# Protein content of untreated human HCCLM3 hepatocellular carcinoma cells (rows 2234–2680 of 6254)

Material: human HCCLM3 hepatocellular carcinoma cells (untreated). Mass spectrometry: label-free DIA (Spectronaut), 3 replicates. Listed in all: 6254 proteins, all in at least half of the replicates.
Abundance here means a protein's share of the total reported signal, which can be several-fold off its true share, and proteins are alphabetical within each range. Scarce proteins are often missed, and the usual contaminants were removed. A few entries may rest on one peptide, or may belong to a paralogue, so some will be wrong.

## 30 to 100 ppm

AAR2
ABCC2
ABCC3
ABCF3
ACADSB
ACBD5
ACOX1
ADAM15
ADD1
ADD3
ADGRE5
ADH1C
ADNP
ADPGK
AGO2
AGPAT1
AGRN
AKAP8
AKR7A2
ALDH1L2
ALDOC
ANK3
ANLN
AP1G2
AP3D1
AP3M1
APIP
ARFGAP1
ARFIP1
ARRB1
ASH1L
ASL
ATP6AP1
ATP6V1E1
AUP1
AURKA
B4GALT5
BABAM1
BANF1
BCL2L13
BCLAF1
BIN1
BOD1L1
CALB2
CD109
CD151
CD2AP
CDC34
CEACAM1
CFL2
CHERP
CHMP5
CHMP6
CIAO1
CIAO2A
CLIC2
CLPB
CLPTM1L
CMTR1
CNIH1
CNNM3
CNOT2
CNOT9
CNPY4
COG5
COG7
COL5A1
COPS5
COX6A1
CP
CPD
CPVL
CSNK1A1
CSNK2A2
CTNNBL1
CUL2
CUL5
CUTC
CYP51A1
DAB2
DBNL
DCTD
DCTN6
DCUN1D5
DCXR
DDRGK1
DDX24
DDX27
DDX3Y
DDX50
DEGS1
DENND5A
DHRS4
DIS3
DNAJB6
DNM1
DPP9
ECE1
EDEM3
EIF2B3
ELAC2
EMG1
ENOPH1
ENY2
EPHA2
EPN1
ERAL1
ERCC2
ERMP1
EXOC2
FADS1
FAM114A1
FAM20B
FAM91A1
FLOT2
FMNL2
FOXK1
FRG1
FTO
FTSJ3
FXR2
GABPA
GADD45GIP1
GALK2
GALNT2
GAPVD1
GCDH
GDA
GET4
GFUS
GGCX
GMFB
GOLGB1
GOLM1
GOSR1
GPKOW
GPSM2
GPX8
GSDMD
GSK3A
GSPT2
GTF3C2
GTF3C3
GTPBP1
H2AX/H2AC1
HACD2
HARS2
HDAC2
HDHD5
HEBP1
HIGD2A
HSPA14
HTRA2
HYPK
IDI1
IFI35
IK
IMPA2
IRF2BP2
ISOC2
ITCH
ITPK1
IVNS1ABP
KDM1A
KIF18B
KIF4A
KIFC1
KLC2
L1RE1
LAGE3
LAMB3
LAMTOR2
LIMS1
LNPEP
LRRFIP2
LRWD1
LUC7L
LYPLA2
MAP3K5
MAPRE2
MARCKSL1
MCAT
MCCC1
MCCC2
MCFD2
MCRS1
MCU
MED12
MESD
METAP1
MFAP1
MFSD10
MGST3
MKNK1
MMAB
MMP14
MMS19
MOCS2
MOV10
MPST
MPZL1
MRPL11
MRPL13
MRPL27
MRPL4
MRPL47
MRPL49
MRPL50
MRPS10
MRPS15
MRPS16
MRPS17
MRPS18A
MRPS21
MRPS25
MRPS5
MSI2
MT-ND2
MT-ND4
MTARC2
MTCH1
MTOR
MTX2
MYO1F
MYO7B
NAA10
NAT14
NCKAP1
NCOA5
NDUFA3
NDUFA7
NDUFAF2
NDUFB5
NDUFB8
NDUFB9
NDUFS4
NDUFS5
NEMF
NEU1
NHLRC2
NIF3L1
NIP7
NLE1
NMD3
NOC4L
NOL6
NRDC
NRM
NRP1
NSA2
NTMT1
NUBP2
NUDT2
NUP188
NUP214
NUP43
NUP54
NUP85
OCIAD1
ODR4
OGFR
OXSR1
P3H1
PAF1
PAK4
PALS2
PAPSS1
PCBP1
PCK2
PDCD11
PDCD2L
PDLIM1
PDXDC1
PHACTR4
PIGS
PIK3R4
PIN4
PIP4K2A
PLCB3
PNPO
POFUT2
POLDIP3
POLR2C
POLR2H
POMGNT2
PPAT
PPFIA1
PPFIBP1
PPM1F
PPP6C
PPP6R3
PPWD1
PRKAA1
PRKACB
PSIP1
PTGES
PTK2
PTP4A2
PTPMT1
PTPN11
PTPRS
PWP1
PWP2
PYGL
QSOX2
QTRT2
RAB11FIP3
RAB27A
RAB34
RAB3D
RAB3GAP1
RAB4A
RAB4B
RAB8A
RABAC1
RABL6
RANBP3
RAP1A
RAP1GDS1
RB1CC1
RBFA
RBM10
RBM28
RBM5
RCE1
REEP4
RELA
RETREG3
RFC3
RHOT2
RIC8B
RMDN3
RO60
ROCK1
RPF2
RPRD2
RPS21
RPS23
RTCA
RTF1
SAMHD1
SAP18
SAP30BP
SASH1
SCRIB
SDC4
SENP3
SEPHS1
SEPTIN5
SERBP1
SFT2D1
SGPP1
SIRT3
SLC12A9
SLC16A1
SLC30A1
SLC35A2
SLC4A1AP
SMARCE1
SON
SPATA20
SPATC1
SPPL2B
SQLE
SRSF4
SSX1
STAT1
STAU2
STK25
STRBP
STRN
STUB1
STX4
STXBP3
SULT1A3/SULT1A4
SUN1
SUPT5H
SUPV3L1
SURF1
SYNJ2BP
TAMM41
TAOK3
TAPBP
TARS3
TBC1D15
TCIRG1
TEX10
TFB2M
TFPI
THOC1
TIMM17B
TIMM22
TIMM9
TLE1
TLN2
TM9SF1
TM9SF2
TMEM106B
TMEM245
TMEM30A
TMEM50A
TMF1
TMSB10
TMT1A
TMT1B
TMX2
TNS3
TOMM34
TOR1AIP2
TPD52L1
TRAPPC3
TRIP13
TRMT112
TRMT6
TSEN15
TSEN34
TSPO
TTC1
UBA5
UBA6
UBE2H
UBE2R2
UBE3C
UBQLN4
UBTF
UFD1
UFM1
UQCC3
URB1
UTP20
VAT1L
VCPIP1
VPS26B
VPS28
WASHC3
WASL
WDFY1
WDR44
WDR53
WDR55
WRNIP1
XPO5
YIF1A
ZC3HC1
ZCCHC8
ZFYVE28
ZNF428